**Nepl10, Neprilysin-like 10, Drosophila melanogaster [A1Z910]**

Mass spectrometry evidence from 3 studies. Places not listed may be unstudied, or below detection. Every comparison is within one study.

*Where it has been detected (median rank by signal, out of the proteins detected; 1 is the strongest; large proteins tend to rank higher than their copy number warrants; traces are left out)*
• prepupa	rank 4000 of 6900 (1 study)

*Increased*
• heterozygous atg2 mutation vs mtDNA mutator alone [whole third instar Drosophila melanogaster larvae]: 1.8-fold (n=4)
• Lsp2 knockdown vs control [Drosophila melanogaster prepupae]: 2-fold (n=6)

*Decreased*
• POLγ exonuclease-deficient mtDNA mutator vs tamas wild-type control [fat body of third instar Drosophila melanogaster larvae]: 4.1-fold (n=4)
• POLγ exonuclease-deficient mtDNA mutator vs tamas wild-type control [whole third instar Drosophila melanogaster larvae]: 4.9-fold (n=4)

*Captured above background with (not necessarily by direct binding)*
• Golgi Mgat2-TurboID vs cytosolic V5-TurboID [biotinylated proteins pulled down from larval hemolymph of Drosophila melanogaster expressing a biotin ligase in the fat body]: quantified only in Golgi Mgat2-TurboID (n=3)